TGGT1_313370 – Leucine rich repeat protein in Toxoplasma gondii

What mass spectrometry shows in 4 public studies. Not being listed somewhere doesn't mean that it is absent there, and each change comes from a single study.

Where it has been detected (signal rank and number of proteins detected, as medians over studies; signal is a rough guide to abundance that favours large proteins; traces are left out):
  tachyzoites; no. 750 of 4400 (3 studies, 450 to 800)
  cultured cells; no. 710 of 2600 (1 study)

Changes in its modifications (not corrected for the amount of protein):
  S1280 phosphorylation (TGGT1_313370): extracellular RH ΔKu80 Toxoplasma gondii tachyzoites harvested from human foreskin fibroblast cultures; RON13 knock-down complemented with wild-type RON13 vs complemented with catalytically dead RON13: 7.9x higher (n=4)
  S1281 phosphorylation (TGGT1_313370): extracellular RH ΔKu80 Toxoplasma gondii tachyzoites harvested from human foreskin fibroblast cultures; RON13 knock-down complemented with wild-type RON13 vs complemented with catalytically dead RON13: 9x lower (n=4)